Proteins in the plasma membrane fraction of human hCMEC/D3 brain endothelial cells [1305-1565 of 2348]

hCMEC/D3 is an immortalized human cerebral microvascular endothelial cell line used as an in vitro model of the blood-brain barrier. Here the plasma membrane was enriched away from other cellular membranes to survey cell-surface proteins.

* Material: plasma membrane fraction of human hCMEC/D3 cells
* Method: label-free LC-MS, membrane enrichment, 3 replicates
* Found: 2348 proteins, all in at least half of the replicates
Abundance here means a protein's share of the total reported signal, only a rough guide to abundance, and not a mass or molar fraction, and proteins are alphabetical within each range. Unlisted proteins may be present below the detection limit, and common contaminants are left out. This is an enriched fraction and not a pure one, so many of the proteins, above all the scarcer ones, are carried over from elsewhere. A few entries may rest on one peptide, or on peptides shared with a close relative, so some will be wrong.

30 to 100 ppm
* ABCB1: usual location: cell membrane and apical cell membrane
* ABCF1: usual location: cytoplasm and nucleus
* ABHD11: usual location: mitochondrion
* ABI1: usual location: cytoplasm and nucleus
* ACAD8: usual location: mitochondrion
* ADAM15: usual location: endomembrane system and cell junction
* ADH5: usual location: cytoplasm
* AFDN: usual location: cell junction and adherens junction
* AGFG1: usual location: nucleus and cytoplasmic vesicle
* AHCY: usual location: cytoplasm and melanosome
* AIDA
* ALDH3A2: usual location: microsome membrane and endoplasmic reticulum
* ANP32B: usual location: nucleus and cytoplasm
* ANP32E: usual location: cytoplasm and nucleus
* AP3B1: usual location: cytoplasmic vesicle and clathrin-coated vesicle membrane
* APOO: usual location: mitochondrion and secreted
* ARL8A: usual location: late endosome membrane and lysosome
* ARMC1: usual location: cytoplasm and mitochondrion
* ARMCX3: usual location: mitochondrion and cytoplasm
* ARVCF: usual location: cell junction and adherens junction
* ATAD1: usual location: mitochondrion and peroxisome
* ATP13A1: usual location: endoplasmic reticulum
* ATP5IF1: usual location: mitochondrion
* ATP6V0C: usual location: cytoplasmic vesicle and clathrin-coated vesicle membrane
* BDH1: usual location: mitochondrion
* C3: usual location: secreted and cell surface
* CAD: usual location: cytoplasm and nucleus
* CAPRIN1: usual location: cytoplasm and cytoplasmic ribonucleoprotein granule
* CERS2: usual location: endoplasmic reticulum
* CHCHD2: usual location: nucleus and mitochondrion
* CIRBP: usual location: nucleus and nucleoplasm
* CLCC1: usual location: endoplasmic reticulum
* CLPTM1L: usual location: endoplasmic reticulum
* CLPX: usual location: mitochondrion
* COA6: usual location: mitochondrion
* CORO1B: usual location: cytoplasm and cytoskeleton
* COTL1: usual location: cytoplasm and cytoskeleton
* CPNE8
* CSNK2A1: usual location: nucleus
* CSRP2: usual location: nucleus
* CTSC: usual location: lysosome
* CTSZ: usual location: lysosome
* CYBC1: usual location: endoplasmic reticulum
* CYP20A1: usual location: membrane
* CYP27A1: usual location: mitochondrion
* DCTN2: usual location: cytoplasm and cytoskeleton
* DDX21: usual location: nucleus and nucleolus
* DDX6: usual location: cytoplasm and p-body
* DECR2: usual location: peroxisome
* DERL1: usual location: endoplasmic reticulum
* DHRS1: usual location: endoplasmic reticulum
* DHRS7B: usual location: endoplasmic reticulum
* DNAJA1: usual location: membrane and cytoplasm
* DNAJA3: usual location: mitochondrion and cytoplasm
* DNASE1L1: usual location: endoplasmic reticulum
* DOCK10: usual location: nucleus and cytoplasm
* DPM3: usual location: endoplasmic reticulum
* DTYMK
* DUT: usual location: nucleus and mitochondrion
* DYNLRB1: usual location: cytoplasm and cytoskeleton
* EIF1: usual location: cytoplasm
* EIF1AX: usual location: cytoplasm
* EIF2S1: usual location: cytoplasm and stress granule
* EIF3A: usual location: cytoplasm
* EIF3C: usual location: cytoplasm
* EIF3L: usual location: cytoplasm
* ELOC: usual location: nucleus
* EMC3: usual location: endoplasmic reticulum
* EMD: usual location: nucleus
* ENPP1: usual location: cell membrane and basolateral cell membrane
* EPHB2: usual location: cell membrane and cell projection
* EPN2: usual location: cytoplasm and cytoplasmic vesicle
* EPS15L1: usual location: cell membrane and nucleus
* EXOC4: usual location: midbody and midbody ring
* EXOC6B
* FADS1: usual location: endoplasmic reticulum and mitochondrion
* FAHD1: usual location: mitochondrion and cytoplasm
* FAM210B: usual location: mitochondrion
* FARSA: usual location: cytoplasm
* FAS: usual location: cell membrane and membrane raft
* FDXR: usual location: mitochondrion
* FKBP9: usual location: endoplasmic reticulum
* FMNL3: usual location: cytoplasm and cell membrane
* FTH1: usual location: cytoplasm and lysosome
* FTL: usual location: cytoplasmic vesicle and autophagosome
* FUBP1: usual location: nucleus
* FUNDC2: usual location: mitochondrion and nucleus
* FUS: usual location: nucleus
* FXN: usual location: mitochondrion and cytoplasm
* G6PC3: usual location: endoplasmic reticulum
* GABARAPL2: usual location: cytoplasmic vesicle and autophagosome
* GART
* GCN1: usual location: cytoplasm
* GFPT1
* GLRX3: usual location: cytoplasm and cytosol
* GLT8D1: usual location: membrane
* GMPS: usual location: cytoplasm and cytosol
* GNG5: usual location: cell membrane
* GNPDA1: usual location: cytoplasm
* GOLGB1: usual location: Golgi
* GOLIM4: usual location: Golgi and endosome membrane
* GOLM1: usual location: Golgi
* GOLPH3: usual location: Golgi and mitochondrion
* GORASP2: usual location: Golgi and endoplasmic reticulum
* GPAA1: usual location: endoplasmic reticulum
* GPR89B: usual location: Golgi
* GSR: usual location: mitochondrion and cytoplasm
* H2BC14: usual location: nucleus and chromosome
* HAGH: usual location: mitochondrion and cytoplasm
* HDHD5
* HDLBP: usual location: cytoplasm and nucleus
* HIGD2A: usual location: mitochondrion
* HMGA1: usual location: nucleus and chromosome
* HMGB2: usual location: nucleus and chromosome
* HMOX1: usual location: endoplasmic reticulum
* HNRNPAB: usual location: nucleus and cytoplasm
* HNRNPF: usual location: nucleus and nucleoplasm
* HNRNPL: usual location: nucleus and nucleoplasm
* HSD17B11: usual location: endoplasmic reticulum and lipid droplet
* HTATIP2: usual location: cytoplasm
* IDH3B: usual location: mitochondrion
* IER3IP1: usual location: endoplasmic reticulum
* IPO7: usual location: cytoplasm and nucleus
* ITGA10: usual location: membrane
* JAGN1: usual location: endoplasmic reticulum
* KHDRBS1: usual location: nucleus and cytoplasm
* LRRC1: usual location: cytoplasm and membrane
* MAN2B1: usual location: lysosome
* MARCHF5: usual location: mitochondrion and endoplasmic reticulum
* MARCKSL1: usual location: cytoplasm and cytoskeleton
* MECR: usual location: mitochondrion and cytoplasm
* MESD: usual location: endoplasmic reticulum
* MGST2: usual location: endoplasmic reticulum and microsome membrane
* MIA3: usual location: endoplasmic reticulum
* MRPL1: usual location: mitochondrion
* MRPL10: usual location: mitochondrion
* MRPL12: usual location: mitochondrion
* MRPL13: usual location: mitochondrion
* MRPL17: usual location: mitochondrion
* MRPL21: usual location: mitochondrion
* MRPL27: usual location: mitochondrion
* MRPL34: usual location: mitochondrion
* MRPL37: usual location: mitochondrion
* MRPL43: usual location: mitochondrion
* MRPL9: usual location: mitochondrion
* MRPS5: usual location: mitochondrion
* MRPS6: usual location: mitochondrion
* MRPS9: usual location: mitochondrion
* MTCH1: usual location: mitochondrion
* MYBBP1A: usual location: cytoplasm and nucleus
* NARS1: usual location: cytoplasm
* NBAS: usual location: cytoplasm and endoplasmic reticulum
* NDUFA11: usual location: mitochondrion
* NDUFA12: usual location: mitochondrion
* NDUFB1: usual location: mitochondrion
* NDUFB3: usual location: mitochondrion
* NECAP2: usual location: cytoplasmic vesicle and clathrin-coated vesicle membrane
* NFU1: usual location: mitochondrion and cytoplasm
* NONO: usual location: nucleus and nucleolus
* OAS3: usual location: cytoplasm and nucleus
* OCC1
* OCLN: usual location: cell membrane and cell junction
* PAFAH1B2: usual location: cytoplasm
* PANX1: usual location: cell membrane and endoplasmic reticulum
* PARP14: usual location: nucleus and cytoplasm
* PCK2: usual location: mitochondrion
* PDCD10: usual location: cytoplasm and Golgi
* PDLIM7: usual location: cytoplasm and cytoskeleton
* PEA15: usual location: cytoplasm
* PEX14: usual location: peroxisome
* PIGU: usual location: endoplasmic reticulum
* PLAUR: usual location: cell membrane and cell projection
* PLEKHO2
* PLPP1: usual location: cell membrane and apical cell membrane
* POFUT1: usual location: endoplasmic reticulum
* PPA1: usual location: cytoplasm
* PPIC: usual location: cytoplasm
* PPP2R2A
* PPP3CB: usual location: cytoplasm
* PRCP: usual location: lysosome
* PREB: usual location: endoplasmic reticulum and nucleus
* PRKCD: usual location: cytoplasm and perinuclear region
* PROCR: usual location: membrane
* PRPS1
* PRRC1: usual location: Golgi and cytoplasm
* PSMB1: usual location: cytoplasm and nucleus
* PSMB3: usual location: cytoplasm and nucleus
* PSMB6: usual location: cytoplasm and nucleus
* PSMB7: usual location: cytoplasm and nucleus
* PSMC1: usual location: cytoplasm and nucleus
* PSMC3: usual location: cytoplasm and nucleus
* PSMD1
* PSMD12
* PSMD14
* PSMD4
* PSMD7
* PTDSS1: usual location: endoplasmic reticulum
* PTP4A2: usual location: cell membrane and early endosome
* PTPMT1: usual location: mitochondrion
* PTPRB: usual location: membrane
* PTPRF: usual location: membrane
* PYGB
* RAB12: usual location: recycling endosome membrane and lysosome
* RASAL3: usual location: cytoplasm and cell cortex
* RBM3: usual location: nucleus and cytoplasm
* RFT1: usual location: endoplasmic reticulum
* RPA1: usual location: nucleus and pml body
* RPL36A-HNRNPH2
* RPL37A: usual location: cytoplasm
* RPS27L
* SAMHD1: usual location: nucleus and chromosome
* SDC4: usual location: membrane and secreted
* SEC11C: usual location: endoplasmic reticulum
* SEC23B: usual location: cytoplasmic vesicle and copii-coated vesicle membrane
* SERPINE1: usual location: secreted
* SFT2D2: usual location: membrane
* SH3BGRL3: usual location: cytoplasm and cytosol
* SLC25A40: usual location: mitochondrion
* SLC38A9: usual location: lysosome and late endosome membrane
* SLC39A1: usual location: cell membrane and endoplasmic reticulum
* SLC44A2: usual location: cell membrane and mitochondrion
* SLC49A4: usual location: lysosome
* SNRPD1: usual location: cytoplasm and cytosol
* SNRPD2: usual location: cytoplasm and cytosol
* SNX6: usual location: early endosome and early endosome membrane
* SNX9: usual location: cytoplasmic vesicle membrane and cell membrane
* SPRYD7
* SPTLC2: usual location: endoplasmic reticulum
* SRP14: usual location: cytoplasm
* SRP54: usual location: nucleus and cytoplasm
* SUMO2: usual location: nucleus and pml body
* SWAP70: usual location: cytoplasm and cell membrane
* SYNGR1: usual location: cytoplasmic vesicle and secretory vesicle
* TEX264: usual location: endoplasmic reticulum and cytoplasmic vesicle
* TMEM11: usual location: mitochondrion
* TMEM115: usual location: Golgi
* TMEM184C: usual location: membrane
* TMEM41A: usual location: membrane
* TMEM70: usual location: mitochondrion
* TMEM87B: usual location: Golgi
* TNPO1: usual location: cytoplasm and nucleus
* TOLLIP: usual location: cytoplasm and endosome
* TOMM20: usual location: mitochondrion
* TRIP13
* TSPAN3: usual location: membrane
* TSPAN4: usual location: cell membrane
* TST: usual location: mitochondrion
* TTYH3: usual location: cell membrane
* TUBA1C: usual location: cytoplasm and cytoskeleton
* TUBA4A: usual location: cytoplasm and cytoskeleton
* UBE2I: usual location: nucleus and cytoplasm
* UBTD1
* UFSP2: usual location: endoplasmic reticulum and cytoplasm
* UQCR10: usual location: mitochondrion
* UQCR11: usual location: mitochondrion
* VAC14: usual location: endosome membrane and microsome membrane
* VMA21: usual location: endoplasmic reticulum and cytoplasmic vesicle
* VPS29: usual location: cytoplasm and membrane
* VTI1B: usual location: early endosome membrane and late endosome membrane
* WARS1: usual location: cytoplasm
* YIPF6: usual location: Golgi